DNASE2 (Deoxyribonuclease-2-alpha) in Homo sapiens (entries 1 to 229 of 688)

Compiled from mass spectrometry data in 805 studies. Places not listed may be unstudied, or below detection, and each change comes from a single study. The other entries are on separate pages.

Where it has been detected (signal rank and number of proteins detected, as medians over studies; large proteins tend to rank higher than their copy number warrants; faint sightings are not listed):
sweat — no. 120 of 920 (2 studies, 110 to 120)
NCI-H660 cells — no. 530 of 9500 (1 study)
iPSC-derived microglia — no. 500 of 4800 (4 studies, 350 to 3200)
MFM223 and MDA-MB-231 cells — no. 620 of 6900 (1 study)
adipose-derived stem cells — no. 440 of 3100 (1 study)
microglia — no. 730 of 7200 (1 study)
circulating osteoprogenitor cells — no. 460 of 2900 (1 study)
IMR-90 cells — no. 810 of 7500 (1 study)
cultured adipocytes — no. 780 of 6000 (1 study)
testicular peritubular cells — no. 510 of 2600 (2 studies, 360 to 670)
adipose tissue mast cells — no. 580 of 3000 (1 study)
vitreous humor — no. 270 of 650 (2 studies, 240 to 310)
stem cell-derived islets — no. 800 of 4700 (1 study)
iPSC-derived macrophages — no. 880 of 5300 (3 studies, 880 to 2600)
hESC-derived organoids — no. 1100 of 7200 (1 study)
H460 cells — no. 1000 of 6500 (1 study)
2-cell embryo — no. 980 of 6100 (1 study)
urine — no. 500 of 1500 (9 studies, middle half 420 to 690)
DAOY cells — no. 1100 of 7000 (1 study)
semen — no. 490 of 1300 (2 studies, 250 to 730)
ReN-derived astrocytes — no. 660 of 2300 (1 study)
valve interstitial cells — no. 1200 of 7600 (1 study)
aqueous humor — no. 380 of 740 (6 studies, 240 to 620)
melanoma tumor — no. 760 of 2700 (1 study)
skin mast cells — no. 790 of 2900 (1 study)
breast tumor — no. 1000 of 4700 (4 studies, 590 to 3200)
melanoma — no. 1300 of 7300 (3 studies, 1000 to 3400)
germinal vesicle oocytes — no. 1100 of 6000 (1 study)
low-grade serous ovarian carcinoma cell lines — no. 1100 of 5500 (1 study)
Flp-In 293 cells — no. 1300 of 7700 (1 study)
RCC4 cells — no. 1200 of 6300 (1 study)
HEK293 Flp-In cells — no. 1400 of 8400 (1 study)
AGS cells — no. 1100 of 5300 (3 studies, 800 to 1700)
intestine — no. 780 of 2600 (1 study)
AMO-1 cells — no. 980 of 3900 (2 studies, 890 to 1100)
NCI-H929 cells — no. 1500 of 8500 (1 study)
EA.hy926 cells — no. 1400 of 7900 (2 studies)
monocyte-derived macrophages — no. 1100 of 5000 (8 studies, middle half 790 to 1800)
thyroid gland — no. 1000 of 4000 (3 studies, 830 to 1800)
MM.1S cells — no. 1200 of 5600 (8 studies, middle half 1100 to 1600)
iPSC-derived midbrain progenitor cells — no. 1400 of 6700 (1 study)
differentiated neurons — no. 950 of 3200 (1 study)
thyroid — no. 770 of 2100 (2 studies, 600 to 940)
skin — no. 1100 of 4300 (4 studies, 69 to 3500)
SK-MEL-239 cells — no. 1200 of 4700 (1 study)
patient-derived glioblastoma cells — no. 1100 of 4100 (1 study)
WaGa cells (Homo sapiens with Merkel cell polyomavirus) — no. 1100 of 4000 (1 study)
HMy2.C1R cells — no. 1600 of 7700 (1 study)
LS174T cells — no. 1400 of 6000 (1 study)
prostate cancer cells — no. 1500 of 7100 (3 studies, 660 to 3000)
induced hepatocytes — no. 1400 of 5900 (1 study)
umbilical vein endothelial cells — no. 1300 of 5400 (3 studies, 800 to 1900)
uterine fluid — no. 900 of 2400 (1 study)
retinal pigment epithelium — no. 1500 of 7100 (1 study)
RMG-1 cells — no. 920 of 2500 (1 study)
dermal fibroblasts — no. 1400 of 5700 (8 studies, middle half 1200 to 1700)
astrocytes (Homo sapiens with Severe acute respiratory syndrome coronavirus 2) — no. 1400 of 5600 (1 study)
VL-17A cells — no. 1400 of 6100 (1 study)
endothelial colony forming cells — no. 1700 of 8300 (1 study)
cerebrospinal fluid — no. 640 of 1100 (8 studies, middle half 440 to 710)
Huh7 cells (Homo sapiens with Dengue virus) — no. 810 of 1800 (1 study)
CD8+ T cell clones — no. 1000 of 2800 (1 study)
astrocytes (Homo sapiens with Human immunodeficiency virus 1 with Severe acute respiratory syndrome coronavirus 2) — no. 1400 of 5600 (1 study)
motor cortex — no. 1100 of 3000 (1 study)
1411H cells — no. 880 of 2100 (1 study)
RPMI-8226 cells — no. 1300 of 4900 (3 studies, 880 to 3000)
mobilized peripheral blood CD34+ cells — no. 1800 of 8300 (1 study)
OPM-2 cells — no. 1800 of 8100 (1 study)
N/TERT-1 keratinocytes — no. 1600 of 6900 (1 study)
leukemic stem/progenitor cells — no. 1800 of 7800 (1 study)
Huh7 cells (Homo sapiens with Poliovirus) — no. 840 of 1800 (1 study)
MCF7-TR cells — no. 720 of 1300 (1 study)
lymphoma cell lines — no. 1900 of 9100 (1 study)
iPSC-derived astrocytes (Homo sapiens with JC polyomavirus) — no. 1800 of 7600 (1 study)
H441 cells — no. 1800 of 7600 (3 studies, 1500 to 2700)
endometrium — no. 1300 of 4000 (1 study)
cholangiocytes — no. 1800 of 7500 (1 study)
fibroblasts — no. 1600 of 5700 (4 studies, 1200 to 2900)
blood outgrowth endothelial cells — no. 1900 of 8300 (1 study)
ML-2 cells — no. 1600 of 5800 (1 study)
LP-1 cells — no. 1900 of 8100 (1 study)
tear fluid — no. 1000 of 2400 (5 studies, 490 to 2100)
HFF-1 cells — no. 1800 of 7200 (2 studies, 1300 to 2300)
H1299 cells — no. 1800 of 7300 (3 studies, 1300 to 3100)
U-87 MG cells — no. 1800 of 7400 (3 studies, 1100 to 3400)
EBC-1 cells — no. 1500 of 5000 (2 studies, 1200 to 1800)
peripheral blood leukocytes — no. 1400 of 4100 (1 study)
A431 cells — no. 1900 of 7900 (3 studies, 1200 to 3000)
lung endothelial cells — no. 2000 of 8500 (1 study)
U251 cells — no. 1600 of 5400 (3 studies, 1200 to 2000)
astrocytes — no. 1400 of 4000 (3 studies, 1300 to 1700)
LX-2 cells — no. 1900 of 7300 (2 studies, 1800 to 2000)
synovial fibroblasts — no. 1400 of 4100 (2 studies, 1200 to 1600)
LNCaP cells — no. 1700 of 6000 (7 studies, 1000 to 3300)
kidney endothelial cells — no. 2000 of 8500 (1 study)
Huh7 cells (Homo sapiens with Zika virus) — no. 950 of 1800 (1 study)
KMS-34 cells — no. 1500 of 4700 (1 study)
bone marrow plasma cells — no. 1600 of 4900 (2 studies, 1200 to 1900)
diffuse intrinsic pontine glioma cells — no. 1300 of 3300 (1 study)
HLE-B3 cells — no. 1500 of 4600 (1 study)
MD55A3 cells — no. 2000 of 7700 (1 study)
cardiac endothelial cells — no. 2100 of 8400 (1 study)
bronchoalveolar lavage fluid — no. 1000 of 2000 (3 studies, 650 to 2200)
glioblastoma cells — no. 1900 of 7200 (3 studies, 1500 to 4400)
neuroepithelial stem cells — no. 1300 of 3200 (1 study)
skin fibroblasts — no. 1500 of 4500 (5 studies, 1300 to 2200)
Panc-1 cells — no. 1900 of 7200 (4 studies, 1300 to 3300)
coronary artery endothelial cells — no. 1600 of 4700 (3 studies, 1600 to 2600)
pancreatic stellate cells — no. 1200 of 2600 (2 studies, 480 to 1900)
kidney tubules — no. 1600 of 5000 (1 study)
cervical squamous cell carcinoma cells — no. 1800 of 6300 (1 study)
HUVEC — no. 2000 of 7500 (4 studies, 1800 to 2500)
liver endothelial cells — no. 2100 of 8400 (1 study)
CaOV3 cells — no. 1700 of 5000 (1 study)
SK-BR-3 cells — no. 1800 of 5700 (2 studies, 610 to 3000)
T-ALL cells — no. 2100 of 7500 (1 study)
aortic endothelial cells — no. 1900 of 6100 (2 studies, 1800 to 2000)
A2780 cells — no. 1900 of 6100 (4 studies, 1000 to 2700)
MDA-MB-468 cells — no. 1800 of 5600 (5 studies, 610 to 2100)
lung adenocarcinoma cells — no. 2000 of 7100 (2 studies, 1500 to 2500)
HCT-15 cells — no. 1900 of 5900 (2 studies, 260 to 3500)
HAP1 cells — no. 2100 of 7100 (8 studies, middle half 1600 to 3600)
gastric cancer cell lines — no. 2100 of 7500 (1 study)
BT40 cells — no. 1700 of 4600 (1 study)
alveolar type 2 epithelial cells — no. 1300 of 2600 (1 study)
DKFZ-BT66 cells — no. 1900 of 5700 (1 study)
ovarian tumor — no. 2200 of 7300 (3 studies, 2000 to 2900)
brain microvascular endothelial cells — no. 1800 of 5100 (4 studies, 1600 to 2900)
pericytes (Homo sapiens with Severe acute respiratory syndrome coronavirus 2) — no. 2100 of 6500 (1 study)
granulosa cells — no. 1600 of 4000 (4 studies, 1000 to 2700)
THP-1 macrophages — no. 1800 of 4800 (6 studies, 150 to 2300)
skin-derived mast cells — no. 1600 of 4100 (1 study)
BT-549 cells — no. 2200 of 7000 (3 studies, 1800 to 4200)
HGEK-16 gingival keratinocytes (Homo sapiens with Aggregatibacter aphrophilus) — no. 1500 of 3300 (1 study)
THP-1 cells — no. 1900 of 5400 (12 studies, middle half 1700 to 2600)
OMM2.3 cells — no. 1500 of 3300 (1 study)
brain endothelial cells — no. 2400 of 8500 (1 study)
colorectal adenoma — no. 1900 of 5200 (2 studies, 1800 to 2000)
LNCaP AI cells — no. 2200 of 6700 (1 study)
DLD-1 cells — no. 2300 of 7800 (4 studies, 1600 to 4200)
HaCaT cells — no. 2400 of 8400 (3 studies, 1800 to 4400)
bile — no. 1200 of 2000 (2 studies, 1100 to 1300)
internal thoracic artery endothelial cells — no. 1400 of 3000 (1 study)
fibroblasts (Homo sapiens with Human betaherpesvirus 5) — no. 2200 of 6900 (1 study)
bone marrow mesenchymal stromal cells — no. 2000 of 5800 (1 study)
DKFZ-BT40 cells — no. 2000 of 5600 (1 study)
QBI-293 cells — no. 2200 of 7000 (1 study)
colon cancer cells — no. 2100 of 6100 (1 study)
MCF7 cells — no. 2000 of 5600 (22 studies, middle half 1300 to 2400)
Ramos cells — no. 1800 of 4500 (3 studies, 1800 to 3000)
CD4+CCR6+ T cells — no. 1900 of 5000 (1 study)
H4 cells — no. 1900 of 5100 (1 study)
lung — no. 2100 of 5800 (5 studies, 910 to 2100)
LS180 cells — no. 2800 of 11000 (1 study)
SK-MEL-28 cells — no. 2300 of 7000 (2 studies, 1600 to 2900)
KM12SM cells — no. 2200 of 6700 (1 study)
U937 cells — no. 2000 of 5400 (6 studies, 740 to 3800)
HGEK-16 gingival keratinocytes (Homo sapiens with Aggregatibacter actinomycetemcomitans) — no. 1600 of 3300 (1 study)
BT12 cells — no. 1300 of 2400 (1 study)
pancreatic duct-like organoids — no. 2000 of 5200 (2 studies, 1700 to 2200)
exocrine pancreas — no. 2100 of 5800 (2 studies)
bone marrow mesenchymal progenitor cells — no. 1600 of 3500 (1 study)
PSN1 cells — no. 2600 of 8900 (1 study)
OVCAR-3 cells — no. 2400 of 7300 (3 studies, 1400 to 4300)
T47D cells — no. 1800 of 4300 (6 studies, 780 to 3000)
induced pluripotent stem cells — no. 2500 of 7700 (12 studies, middle half 1900 to 3800)
brainstem organoids — no. 1600 of 3000 (1 study)
seminal vesicle — no. 1200 of 1800 (1 study)
NCI-H1975 cells — no. 2600 of 7900 (1 study)
colon goblet cells — no. 2400 of 6800 (1 study)
MelJuSo cells — no. 2400 of 6700 (1 study)
medulloblastoma — no. 2700 of 8200 (1 study)
primary hepatocytes — no. 2200 of 5400 (2 studies, 2100 to 2200)
Huh7 cells (Homo sapiens with Severe acute respiratory syndrome coronavirus 2) — no. 1900 of 4200 (1 study)
brown adipocytes — no. 1600 of 3100 (1 study)
PC-3 cells — no. 2400 of 6600 (8 studies, middle half 1900 to 3400)
medulloblastoma tumor — no. 2700 of 8300 (1 study)
HGEK-16 gingival keratinocytes (Homo sapiens with Aggregatibacter aphrophilus with Aggregatibacter actinomycetemcomitans) — no. 1700 of 3300 (1 study)
U2OS cells — no. 2500 of 7000 (10 studies, middle half 1700 to 2900)
iPSC-derived midbrain dopaminergic neurons — no. 2500 of 6800 (2 studies, 1900 to 3000)
prostate — no. 1500 of 2500 (3 studies, 1400 to 1900)
CD4+ T cells — no. 2700 of 7700 (2 studies, 1300 to 4000)
sputum — no. 1500 of 2600 (1 study)
hepatocytes — no. 1900 of 4100 (5 studies, 1700 to 3100)
proximal tubular epithelial cells — no. 2400 of 6400 (1 study)
PANC-1 and stellate cell co-culture — no. 1400 of 2200 (1 study)
liver — no. 2200 of 5200 (8 studies, middle half 1800 to 2700)
pancreas — no. 2400 of 6200 (3 studies, 2400 to 2500)
Mono-Mac-6 cells — no. 2400 of 6000 (1 study)
mammary epithelial and breast cancer cell lines — no. 2000 of 4300 (1 study)
SW480 cells — no. 2500 of 6900 (7 studies, 320 to 4500)
BT-20 cells — no. 2400 of 6000 (2 studies, 1900 to 2800)
colorectal tumor — no. 2200 of 5100 (4 studies, 1800 to 2800)
head and neck squamous cell carcinoma tumor — no. 2900 of 9200 (1 study)
HGEK-16 gingival keratinocytes — no. 1700 of 3100 (1 study)
epithelial cells — no. 1600 of 2900 (1 study)
prostate tumor orthograft (Homo sapiens with Mus musculus) — no. 1700 of 3000 (1 study)
OV231 cells — no. 2600 of 7200 (1 study)
aortic valve — no. 1900 of 3800 (1 study)
cardiac microtissue — no. 1800 of 3300 (1 study)
pericytes — no. 2500 of 6500 (1 study)
iPS cells — no. 2000 of 4300 (3 studies, 1600 to 2600)
THP-1 cells (Homo sapiens with Mycobacterium marinum) — no. 1700 of 3100 (1 study)
carotid artery — no. 1400 of 2200 (1 study)
iris — no. 1600 of 2800 (1 study)
pancreatic tumor — no. 2800 of 8200 (2 studies, 1800 to 3800)
SW48 cells — no. 1800 of 3400 (1 study)
cortical organoids — no. 2200 of 4900 (1 study)
pericytes (Homo sapiens with Human immunodeficiency virus 1 with Severe acute respiratory syndrome coronavirus 2) — no. 2500 of 6500 (1 study)
KM12 cells — no. 2000 of 4300 (1 study)
SCC-25 cells — no. 1800 of 3300 (1 study)
prostate cancer organoids — no. 2700 of 7100 (1 study)
iPSC-derived retinal pigment epithelium — no. 2800 of 7600 (1 study)
HFFF2 cells — no. 2600 of 6700 (1 study)
A-498 cells — no. 2700 of 7400 (1 study)
pancreatic islets — no. 2300 of 5200 (2 studies, 1800 to 2800)
SK-HEP-1 cells — no. 1900 of 3600 (1 study)
foreskin fibroblasts — no. 3000 of 9000 (1 study)
mesangial cells — no. 2600 of 6800 (1 study)
lung tumor — no. 2600 of 6800 (2 studies, 1300 to 4000)
A375R cells — no. 2400 of 5600 (1 study)
hepatocyte spheroids — no. 1800 of 3100 (2 studies)
92-1 cells — no. 1700 of 2900 (1 study)
PeTa cells — no. 2000 of 3700 (1 study)
Tig120 fibroblasts — no. 1900 of 3500 (1 study)
HEK293 cells — no. 2700 of 6800 (34 studies, middle half 1700 to 3800)
CD8+ CAR-T cells — no. 2600 of 6400 (1 study)
BT-474 cells — no. 2500 of 5800 (4 studies, 1200 to 3700)
MDA-MB-231 cells — no. 2600 of 6400 (13 studies, middle half 2200 to 3700)